== Galnt2 (Polypeptide N-acetylgalactosaminyltransferase 2) in Mus musculus [Q6PB93] (entries 1 to 172 of 344) ==

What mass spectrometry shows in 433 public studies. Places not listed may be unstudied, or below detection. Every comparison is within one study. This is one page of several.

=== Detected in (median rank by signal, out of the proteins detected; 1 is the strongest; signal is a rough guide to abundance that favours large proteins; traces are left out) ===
- fibroblasts	rank 510 of 7900 (1 study)
- immortalized bone marrow-derived macrophages	rank 380 of 3500 (3 studies, 240 to 3100)
- NSC-34 cells	rank 540 of 6300 (1 study)
- gastric epithelial cells	rank 770 of 4400 (1 study)
- olfactory bulb	rank 810 of 3600 (1 study)
- podocytes	rank 1000 of 5500 (2 studies, 410 to 1600)
- lens	rank 770 of 3100 (2 studies, 570 to 970)
- cortical astrocytes	rank 1100 of 6500 (1 study)
- GT1-7 cells	rank 860 of 3700 (1 study)
- pericytes	rank 1000 of 5000 (1 study)
- NCU10K cells	rank 890 of 3600 (1 study)
- B16 cells	rank 1100 of 5600 (1 study)
- pancreatic islets	rank 1200 of 5700 (6 studies, 730 to 1800)
- embryonic fibroblasts	rank 1300 of 6400 (21 studies, middle half 1000 to 2300)
- Neuro-2a cells	rank 1300 of 6900 (3 studies, 1100 to 1800)
- nucleus pulposus	rank 1100 of 4300 (1 study)
- tenocytes	rank 1300 of 6200 (1 study)
- embryo head	rank 1500 of 7400 (1 study)
- astrocytes	rank 1500 of 6800 (2 studies, 1200 to 1800)
- cerebrospinal fluid	rank 790 of 1900 (4 studies, 620 to 980)
- E0771 cells	rank 1400 of 6000 (1 study)
- NIH-3T3 cells	rank 1300 of 5300 (6 studies, 950 to 2000)
- lymph node fibroblastic reticular cells	rank 970 of 2800 (1 study)
- cardiac outflow tract	rank 1500 of 6200 (1 study)
- J774A.1 cells	rank 1400 of 5900 (1 study)
- gonadal white adipocytes	rank 1600 of 7600 (1 study)
- pancreas	rank 1600 of 7000 (3 studies, 1300 to 1800)
- bone marrow-derived macrophages	rank 1500 of 6100 (9 studies, middle half 1400 to 1800)
- skin fibroblasts	rank 1400 of 5400 (1 study)
- cortical cultures	rank 1300 of 4200 (1 study)
- liver sinusoidal endothelial cells	rank 1700 of 6500 (1 study)
- cortical GFP-negative cells	rank 1400 of 4700 (1 study)
- cortical neurons	rank 1500 of 5500 (7 studies, 1000 to 2400)
- gonadal white adipose tissue	rank 680 of 1000 (1 study)
- lung fibroblasts	rank 1800 of 7100 (1 study)
- primary neurons	rank 2000 of 9200 (1 study)
- forebrain excitatory neurons	rank 1400 of 4700 (1 study)
- visceral adipose tissue	rank 2000 of 8700 (1 study)
- calvarial osteoblasts	rank 1500 of 4800 (1 study)
- subcutaneous white adipose tissue	rank 1700 of 6100 (3 studies, 1300 to 2600)
- MIN6 cells	rank 1600 of 5600 (2 studies, 960 to 2300)
- induced regulatory T cells	rank 1300 of 3800 (1 study)
- colon epithelium (Mus musculus with Citrobacter rodentium)	rank 1700 of 6300 (1 study)
- bone marrow inflammatory monocytes	rank 1800 of 6700 (1 study)
- thoracic aorta	rank 1900 of 7900 (1 study)
- pulmonary artery smooth muscle cells	rank 1000 of 2200 (1 study)
- stomach	rank 1900 of 7700 (3 studies, 1500 to 2100)
- cortical cultures (Mus musculus with Human alphaherpesvirus 1)	rank 1400 of 4100 (1 study)
- pancreatic epithelial cells	rank 1600 of 5400 (1 study)
- glomeruli	rank 2200 of 9700 (1 study)
- sperm	rank 1500 of 4200 (3 studies, 360 to 1900)
- late 2-cell embryo	rank 1600 of 5200 (2 studies, 1500 to 1800)
- CGR8 cells	rank 1800 of 6000 (1 study)
- cancer-associated fibroblasts	rank 1700 of 5500 (1 study)
- kidney glomerulus	rank 2200 of 8800 (1 study)
- macrophages	rank 1700 of 5500 (2 studies, 1400 to 2000)
- preosteoclasts	rank 1700 of 5600 (1 study)
- ML-1 cells	rank 1900 of 7000 (1 study)
- neural stem cells	rank 1900 of 6500 (2 studies, 1600 to 2100)
- MEF cells	rank 1700 of 5100 (1 study)
- spinal cord neural stem cells	rank 1700 of 5400 (1 study)
- lineage-negative bone marrow cells	rank 1500 of 4000 (1 study)
- skin	rank 1700 of 5400 (2 studies, 1300 to 2200)
- jejunum	rank 2100 of 7600 (2 studies, 1600 to 2600)
- LLC cells	rank 1800 of 5500 (1 study)
- cardiac endothelial cells	rank 1100 of 2100 (1 study)
- gonadal adipose tissue	rank 1900 of 6400 (1 study)
- hepatocytes	rank 2000 of 7100 (2 studies, 1800 to 2300)
- epididymal white adipose tissue	rank 1700 of 4800 (5 studies, 710 to 2300)
- MutuDC cells	rank 2000 of 6400 (1 study)
- mini-oocytes	rank 1900 of 6000 (1 study)
- T cells	rank 2000 of 6100 (3 studies, 1400 to 3600)
- cultured hippocampal neurons	rank 1700 of 4400 (1 study)
- KPK cells	rank 1500 of 3700 (1 study)
- sublingual gland	rank 1600 of 3900 (1 study)
- subcutaneous adipose tissue	rank 2400 of 8700 (1 study)
- liver endothelial cells	rank 1600 of 4100 (1 study)
- KP-1 cells	rank 1600 of 3600 (1 study)
- mesangial cells	rank 1500 of 3500 (1 study)
- naive CD4+ T cells	rank 1700 of 4200 (2 studies, 1300 to 2100)
- TtT/GF cells	rank 1100 of 2000 (1 study)
- embryonic cerebral cortex	rank 2000 of 6200 (2 studies, 1200 to 2900)
- neocortex	rank 1900 of 5100 (1 study)
- liver-recruited macrophages	rank 1800 of 4600 (1 study)
- late 1-cell embryo	rank 2000 of 5200 (2 studies, 1700 to 2200)
- N9 microglia	rank 2200 of 6300 (1 study)
- thymus	rank 2400 of 7800 (3 studies, 1700 to 3400)
- hippocampal neurons	rank 2300 of 7300 (2 studies, 2200 to 2500)
- tendon	rank 1700 of 3600 (1 study)
- aortic root	rank 1400 of 2400 (1 study)
- cortical neurons (Mus musculus with West Nile virus)	rank 1900 of 4800 (1 study)
- MH22a cells	rank 2200 of 6300 (1 study)
- kidney tubules	rank 2200 of 6100 (2 studies, 1900 to 2400)
- cecal submucosal edema	rank 1300 of 2100 (1 study)
- Th17 cells	rank 2200 of 6000 (1 study)
- primary myoblasts	rank 2000 of 5000 (2 studies, 1700 to 2300)
- spinal cord stem cell cultures	rank 2000 of 4900 (1 study)
- Y1 cells	rank 1700 of 3400 (1 study)
- adipose tissue	rank 2300 of 6500 (1 study)
- B16-F10 cells	rank 2500 of 7400 (1 study)
- MII oocytes	rank 2100 of 5200 (2 studies, 1800 to 2400)
- brain endothelial cells	rank 2200 of 5500 (3 studies, 1300 to 2700)
- intestinal epithelial cells	rank 2500 of 7300 (1 study)
- superior mesenteric artery	rank 1500 of 2400 (1 study)
- glomerulus	rank 2200 of 5100 (4 studies, 1700 to 2400)
- activated CD4+ T cells	rank 2000 of 4600 (2 studies, 1700 to 2400)
- Purkinje cells	rank 1600 of 2600 (1 study)
- C2C12 cells	rank 2400 of 6100 (2 studies, 2200 to 2600)
- cultured microglia	rank 2600 of 7000 (1 study)
- bEnd.3 cells	rank 2300 of 5300 (2 studies, 2100 to 2400)
- C2C12 myotubes	rank 1900 of 3800 (3 studies, 730 to 2200)
- γδT17 cells	rank 2400 of 6100 (1 study)
- peritoneal macrophages	rank 2600 of 6800 (1 study)
- inhibitory forebrain neurons	rank 1900 of 3800 (1 study)
- somites	rank 2700 of 7500 (1 study)
- spleen	rank 2800 of 7800 (8 studies, middle half 2500 to 3000)
- embryonic stem cells	rank 2300 of 5500 (14 studies, middle half 1800 to 2700)
- brown adipose tissue	rank 2300 of 5300 (6 studies, 1600 to 3500)
- CLU177 cells	rank 2000 of 4100 (1 study)
- bone marrow	rank 2800 of 7600 (2 studies, 2200 to 3400)
- small intestine epithelium	rank 2200 of 4900 (1 study)
- intestinal crypts	rank 2000 of 3800 (2 studies, 1700 to 2300)
- anterior presomitic mesoderm	rank 2800 of 7500 (1 study)
- muscle stem cells	rank 2500 of 5900 (2 studies, 2400 to 2600)
- lung	rank 2600 of 6300 (13 studies, middle half 2100 to 2700)
- colon	rank 2800 of 7500 (5 studies, 2400 to 3700)
- pancreatic cancer organoids	rank 2400 of 5100 (1 study)
- forebrain	rank 2900 of 7600 (1 study)
- blood plasma	rank 1600 of 2400 (1 study)
- large intestine	rank 2800 of 7300 (1 study)
- colon (Mus musculus with Citrobacter rodentium)	rank 2300 of 4700 (1 study)
- naive CD8+ T cells	rank 2300 of 4700 (2 studies, 2200 to 2300)
- spinal cord macrophages	rank 3100 of 8400 (1 study)
- hematopoietic progenitor cells	rank 2700 of 6600 (1 study)
- posterior presomitic mesoderm	rank 2900 of 7400 (1 study)
- microglia	rank 2700 of 6200 (7 studies, 320 to 3300)
- CD4+ T cells	rank 2900 of 7200 (4 studies, 1800 to 4300)
- natural killer cells	rank 2300 of 4600 (2 studies, 2200 to 2400)
- bone marrow neutrophils	rank 2200 of 4100 (2 studies, 2100 to 2300)
- heart left ventricle	rank 2400 of 5100 (2 studies, 2200 to 2700)
- Hepa 1-6 cells	rank 3000 of 7800 (1 study)
- aorta	rank 2300 of 4400 (3 studies, 1900 to 2600)
- BMA3.1A7 cells	rank 2600 of 5500 (1 study)
- sciatic nerve	rank 2800 of 6700 (4 studies, 2100 to 4000)
- CD8+ T cells	rank 2900 of 6800 (10 studies, middle half 2300 to 3200)
- skeletal muscle	rank 3000 of 7500 (2 studies, 2600 to 3500)
- cytotoxic T cells	rank 2900 of 6600 (5 studies, 2700 to 4000)
- glomerular endothelial cells	rank 2200 of 4000 (1 study)
- retinal progenitor cells	rank 2500 of 4700 (1 study)
- colon epithelial cells	rank 2700 of 5800 (4 studies, 1900 to 3000)
- left atrium	rank 2700 of 5300 (2 studies, 2500 to 2900)
- mIMCD-3 cells	rank 2600 of 5100 (2 studies, 2000 to 3200)
- full-grown oocytes	rank 2400 of 4200 (1 study)
- lung tumor	rank 2800 of 5500 (1 study)
- hippocampus	rank 3100 of 6800 (7 studies, 2400 to 5200)
- LM3 cells	rank 2800 of 5800 (1 study)
- osteoclasts	rank 2200 of 3400 (1 study)
- right atrium	rank 2800 of 5500 (2 studies, 2600 to 3000)
- 3T3-L1 adipocytes	rank 2000 of 3000 (1 study)
- kidney	rank 2900 of 5900 (17 studies, middle half 2400 to 3500)
- midbrain	rank 2700 of 5100 (1 study)
- lymph node T cells	rank 3200 of 7000 (1 study)
- reprogrammed hepatocytes	rank 2400 of 3800 (1 study)
- leukemia stem cells	rank 3000 of 6100 (2 studies, 1500 to 4500)
- mixed forebrain culture	rank 2200 of 3300 (1 study)
- blood progenitor cells	rank 3600 of 8300 (1 study)
- cortico-hippocampal neurons	rank 2400 of 3800 (1 study)
- AML12 cells	rank 2500 of 4100 (3 studies, 2300 to 2900)
- muscle-tendon junction	rank 2300 of 3400 (1 study)
- proximal colon	rank 3100 of 5900 (1 study)
- fetal liver HSPCs	rank 2400 of 3800 (1 study)
- dorsal root ganglion	rank 3600 of 7900 (3 studies, 2700 to 3600)